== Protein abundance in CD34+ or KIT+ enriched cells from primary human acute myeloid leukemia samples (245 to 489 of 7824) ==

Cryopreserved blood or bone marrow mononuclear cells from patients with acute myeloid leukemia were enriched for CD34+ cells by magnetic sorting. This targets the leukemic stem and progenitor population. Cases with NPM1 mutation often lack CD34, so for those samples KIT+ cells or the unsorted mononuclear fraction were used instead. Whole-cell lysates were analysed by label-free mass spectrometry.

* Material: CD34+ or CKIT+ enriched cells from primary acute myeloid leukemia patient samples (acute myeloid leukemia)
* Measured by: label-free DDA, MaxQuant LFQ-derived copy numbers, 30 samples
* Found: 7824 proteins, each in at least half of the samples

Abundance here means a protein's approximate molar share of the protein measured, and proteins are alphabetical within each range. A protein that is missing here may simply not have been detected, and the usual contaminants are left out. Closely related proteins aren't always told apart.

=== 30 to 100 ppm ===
* ABHD10 Palmitoyl-protein thioesterase ABHD10, mitochondrial
* ACADVL Very long-chain specific acyl-CoA dehydrogenase, mitochondrial
* ACAT1 Acetyl-CoA acetyltransferase, mitochondrial
* ACO2 Aconitate hydratase, mitochondrial
* ACTR2 Actin-related protein 2
* AHCY Adenosylhomocysteinase
* AK3 GTP:AMP phosphotransferase AK3, mitochondrial
* AKR1A1 Aldo-keto reductase family 1 member A1
* ALDOC Fructose-bisphosphate aldolase C
* ANP32E Acidic leucine-rich nuclear phosphoprotein 32 family member E
* ANXA4 Annexin A4
* ANXA5 Annexin A5
* ANXA6 Annexin A6
* ARL6IP5 PRA1 family protein 3
* ARL8A ADP-ribosylation factor-like protein 8A
* ARPC1B Actin-related protein 2/3 complex subunit 1B
* ARPC2 Actin-related protein 2/3 complex subunit 2
* ARPC3 Actin-related protein 2/3 complex subunit 3
* ARPC5 Actin-related protein 2/3 complex subunit 5
* ATIC Bifunctional purine biosynthesis protein ATIC
* ATP5F1D ATP synthase F(1) complex subunit delta, mitochondrial
* ATP5F1E/ATP5F1EP2 ATP synthase F(1) complex subunit epsilon, mitochondrial
* ATP5IF1 ATPase inhibitor, mitochondrial
* ATP5MF ATP synthase F(0) complex subunit f, mitochondrial
* ATP5PF ATP synthase peripheral stalk subunit F6, mitochondrial
* ATP5PO ATP synthase peripheral stalk subunit OSCP, mitochondrial
* B2M Beta-2-microglobulin
* BCAP31 B-cell receptor-associated protein 31
* BLVRB Flavin reductase (NADPH)
* C1QBP Complement component 1 Q subcomponent-binding protein, mitochondrial
* CAPG Macrophage-capping protein
* CAPZA1 F-actin-capping protein subunit alpha-1
* CAPZA2 F-actin-capping protein subunit alpha-2
* CBR1 Carbonyl reductase [NADPH] 1
* CBX3 Chromobox protein homolog 3
* CCT2 T-complex protein 1 subunit beta
* CCT3 T-complex protein 1 subunit gamma
* CCT4 T-complex protein 1 subunit delta
* CCT5 T-complex protein 1 subunit epsilon
* CCT7 T-complex protein 1 subunit eta
* CCT8 T-complex protein 1 subunit theta
* CNDP2 Cytosolic non-specific dipeptidase
* COMT Catechol O-methyltransferase
* COX5A Cytochrome c oxidase subunit 5A, mitochondrial
* COX6C Cytochrome c oxidase subunit 6C
* COX7A2 Cytochrome c oxidase subunit 7A2, mitochondrial
* COX7B Cytochrome c oxidase subunit 7B, mitochondrial
* COX7C Cytochrome c oxidase subunit 7C, mitochondrial
* CS Citrate synthase, mitochondrial
* CSTB Cystatin-B
* CTSB Cathepsin B
* CYB5R3 NADH-cytochrome b5 reductase 3
* CYRIB CYFIP-related Rac1 interactor B
* DAD1 Dolichyl-diphosphooligosaccharide--protein glycosyltransferase subunit DAD1
* DARS1 Aspartate--tRNA ligase, cytoplasmic
* DBI Acyl-CoA-binding protein
* DDOST Dolichyl-diphosphooligosaccharide--protein glycosyltransferase 48 kDa subunit
* DDX17 Probable ATP-dependent RNA helicase DDX17
* DDX39A ATP-dependent RNA helicase DDX39A
* DDX5 Probable ATP-dependent RNA helicase DDX5
* DECR1 2,4-dienoyl-CoA reductase [(3E)-enoyl-CoA-producing], mitochondrial
* DEK Protein DEK
* DHX9 ATP-dependent RNA helicase A
* DUT Deoxyuridine 5'-triphosphate nucleotidohydrolase, mitochondrial
* ECH1 Delta(3,5)-Delta(2,4)-dienoyl-CoA isomerase, mitochondrial
* ECHS1 Enoyl-CoA hydratase, mitochondrial
* EEF1B2 Elongation factor 1-beta
* EEF1D Elongation factor 1-delta
* EEF1G Elongation factor 1-gamma
* EFHD2 EF-hand domain-containing protein D2
* EIF4H Eukaryotic translation initiation factor 4H
* ENSA Alpha-endosulfine
* ERH Enhancer of rudimentary homolog
* ERP29 Endoplasmic reticulum resident protein 29
* ESD S-formylglutathione hydrolase
* ETFA Electron transfer flavoprotein subunit alpha, mitochondrial
* FERMT3 Fermitin family homolog 3
* FH Fumarate hydratase, mitochondrial
* FKBP5 Peptidyl-prolyl cis-trans isomerase FKBP5
* FLNA Filamin-A
* FSCN1 Fascin
* FTL Ferritin light chain
* FUBP1 Far upstream element-binding protein 1
* FUS RNA-binding protein FUS
* G6PD Glucose-6-phosphate 1-dehydrogenase
* GANAB Neutral alpha-glucosidase AB
* GATD3 Glutamine amidotransferase-like class 1 domain-containing protein 3, mitochondrial
* GDI2 Rab GDP dissociation inhibitor beta
* GLOD4 Glyoxalase domain-containing protein 4
* GLUD1 Glutamate dehydrogenase 1, mitochondrial
* GMFG Glia maturation factor gamma
* GNAI2 Guanine nucleotide-binding protein G(i) subunit alpha-2
* GNG5 Guanine nucleotide-binding protein G(I)/G(S)/G(O) subunit gamma-5
* GOT2 Aspartate aminotransferase, mitochondrial
* GPI Glucose-6-phosphate isomerase
* GSN Gelsolin
* GSTK1 Glutathione S-transferase kappa 1
* H1-10 Histone H1.10
* HADHA Trifunctional enzyme subunit alpha, mitochondrial
* HCLS1 Hematopoietic lineage cell-specific protein
* HLA-A HLA class I histocompatibility antigen, A alpha chain
* HMGN1 Non-histone chromosomal protein HMG-14
* HNRNPA0 Heterogeneous nuclear ribonucleoprotein A0
* HNRNPAB Heterogeneous nuclear ribonucleoprotein A/B
* HNRNPDL Heterogeneous nuclear ribonucleoprotein D-like
* HNRNPF Heterogeneous nuclear ribonucleoprotein F
* HNRNPH3 Heterogeneous nuclear ribonucleoprotein H3
* HNRNPR Heterogeneous nuclear ribonucleoprotein R
* HNRNPUL2 Heterogeneous nuclear ribonucleoprotein U-like protein 2
* HP1BP3 Heterochromatin protein 1-binding protein 3
* HPRT1 Hypoxanthine-guanine phosphoribosyltransferase
* HSD17B10 3-hydroxyacyl-CoA dehydrogenase type-2
* IDH1 Isocitrate dehydrogenase [NADP] cytoplasmic
* IGKC Immunoglobulin kappa constant
* ILF2 Interleukin enhancer-binding factor 2
* ILF3 Interleukin enhancer-binding factor 3
* KHSRP Far upstream element-binding protein 2
* KPNB1 Importin subunit beta-1
* LAMP2 Lysosome-associated membrane glycoprotein 2
* LASP1 LIM and SH3 domain protein 1
* LMAN2 Vesicular integral-membrane protein VIP36
* LMNB2 Lamin-B2
* LSM4 U6 snRNA-associated Sm-like protein LSm4
* LSM6 U6 snRNA-associated Sm-like protein LSm6
* LSM8 U6 snRNA-associated Sm-like protein LSm8
* MAPRE1 Microtubule-associated protein RP/EB family member 1
* MATR3 Matrin-3
* MCM3 DNA replication licensing factor MCM3
* MNDA Myeloid cell nuclear differentiation antigen
* MTPN Myotrophin
* MYL6B Myosin light chain 6B
* NEDD8 Ubiquitin-like protein NEDD8
* NIT2 Omega-amidase NIT2
* NPC2 NPC intracellular cholesterol transporter 2
* NUDC Nuclear migration protein nudC
* NUDT21 Cleavage and polyadenylation specificity factor subunit 5
* NUTF2 Nuclear transport factor 2
* PA2G4 Proliferation-associated protein 2G4
* PAICS Bifunctional phosphoribosylaminoimidazole carboxylase/phosphoribosylaminoimidazole succinocarboxamide synthetase
* PARP1 Poly [ADP-ribose] polymerase 1
* PCMT1 Protein-L-isoaspartate(D-aspartate) O-methyltransferase
* PDIA4 Protein disulfide-isomerase A4
* PGLS 6-phosphogluconolactonase
* PHB2 Prohibitin-2
* PHF5A PHD finger-like domain-containing protein 5A
* PLIN3 Perilipin-3
* PNP Purine nucleoside phosphorylase
* PPA1 Inorganic pyrophosphatase
* PPA2 Inorganic pyrophosphatase 2, mitochondrial
* PPP1CA Serine/threonine-protein phosphatase PP1-alpha catalytic subunit
* PPP2R1A Serine/threonine-protein phosphatase 2A 65 kDa regulatory subunit A alpha isoform
* PRKCSH Glucosidase 2 subunit beta
* PSMA1 Proteasome subunit alpha type-1
* PSMA3 Proteasome subunit alpha type-3
* PSMA5 Proteasome subunit alpha type-5
* PSMA6 Proteasome subunit alpha type-6
* PSMA7 Proteasome subunit alpha type-7
* PSMB1 Proteasome subunit beta type-1
* PSMC6 26S proteasome regulatory subunit 10B
* PTBP1 Polypyrimidine tract-binding protein 1
* PTPN6 Tyrosine-protein phosphatase non-receptor type 6
* RAB11A Ras-related protein Rab-11A
* RAB14 Ras-related protein Rab-14
* RAB15 Ras-related protein Rab-15
* RALY RNA-binding protein Raly
* RANBP1 Ran-specific GTPase-activating protein
* RBBP4 Histone-binding protein RBBP4
* RBM8A RNA-binding protein 8A
* RCC2 Protein RCC2
* RHOG Rho-related GTP-binding protein RhoG
* RPA3 Replication protein A 14 kDa subunit
* RPL10 Large ribosomal subunit protein uL16
* RPL13 Large ribosomal subunit protein eL13
* RPL13A Large ribosomal subunit protein uL13
* RPL14 Large ribosomal subunit protein eL14
* RPL15 Large ribosomal subunit protein eL15
* RPL18A Large ribosomal subunit protein eL20
* RPL19 Large ribosomal subunit protein eL19
* RPL27 Large ribosomal subunit protein eL27
* RPL28 Large ribosomal subunit protein eL28
* RPL3 Large ribosomal subunit protein uL3
* RPL32 Large ribosomal subunit protein eL32
* RPL35 Large ribosomal subunit protein uL29
* RPL35A Large ribosomal subunit protein eL33
* RPL36 Large ribosomal subunit protein eL36
* RPL36A Large ribosomal subunit protein eL42
* RPL38 Large ribosomal subunit protein eL38
* RPL5 Large ribosomal subunit protein uL18
* RPL9 Large ribosomal subunit protein uL6
* RPN1 Dolichyl-diphosphooligosaccharide--protein glycosyltransferase subunit 1
* RPN2 Dolichyl-diphosphooligosaccharide--protein glycosyltransferase subunit 2
* RPS15A Small ribosomal subunit protein uS8
* RPS17 Small ribosomal subunit protein eS17
* RPS23 Small ribosomal subunit protein uS12
* RPS26 Small ribosomal subunit protein eS26
* RPS4Y1 Small ribosomal subunit protein eS4, Y isoform 1
* RTN4 Reticulon-4
* RTRAF RNA transcription, translation and transport factor protein
* RUVBL1 RuvB-like 1
* SARNP SAP domain-containing ribonucleoprotein
* SEC61B Protein transport protein Sec61 subunit beta
* SERBP1 SERPINE1 mRNA-binding protein 1
* SF3B6 Splicing factor 3B subunit 6
* SFPQ Splicing factor, proline- and glutamine-rich
* SKP1 S-phase kinase-associated protein 1
* SLC25A3 Solute carrier family 25 member 3
* SNRPD3 Small nuclear ribonucleoprotein Sm D3
* SNX3 Sorting nexin-3
* SOD2 Superoxide dismutase [Mn], mitochondrial
* SRI Sorcin
* SRSF2 Serine/arginine-rich splicing factor 2
* SRSF7 Serine/arginine-rich splicing factor 7
* SRSF9 Serine/arginine-rich splicing factor 9
* SSB Lupus La protein
* SSBP1 Single-stranded DNA-binding protein, mitochondrial
* SSR4 Translocon-associated protein subunit delta
* STIP1 Stress-induced-phosphoprotein 1
* SUMO3 Small ubiquitin-related modifier 3
* TBCA Tubulin-specific chaperone A
* TCP1 T-complex protein 1 subunit alpha
* TLN1 Talin-1
* TMPO Lamina-associated polypeptide 2, isoform alpha
* TRA2B Transformer-2 protein homolog beta
* TRIM28 Transcription intermediary factor 1-beta
* TSN Translin
* TSPO Translocator protein
* TUBA4A Tubulin alpha-4A chain
* TUBB2A Tubulin beta-2A chain
* TXNDC5 Thioredoxin domain-containing protein 5
* UBA1 Ubiquitin-like modifier-activating enzyme 1
* UBE2L5 Ubiquitin-conjugating enzyme E2 L5
* UFM1 Ubiquitin-fold modifier 1
* UQCRB Cytochrome b-c1 complex subunit 7
* UQCRC2 Cytochrome b-c1 complex subunit 2, mitochondrial
* UQCRFS1 Cytochrome b-c1 complex subunit Rieske, mitochondrial
* UQCRH Cytochrome b-c1 complex subunit 6, mitochondrial
* UQCRQ Cytochrome b-c1 complex subunit 8
* VDAC2 Non-selective voltage-gated ion channel VDAC2
* VDAC3 Non-selective voltage-gated ion channel VDAC3
* WDR1 WD repeat-containing protein 1
* XRCC5 X-ray repair cross-complementing protein 5
* YBX1 Y-box-binding protein 1
* YWHAG 14-3-3 protein gamma
* YWHAH 14-3-3 protein eta
* YWHAQ 14-3-3 protein theta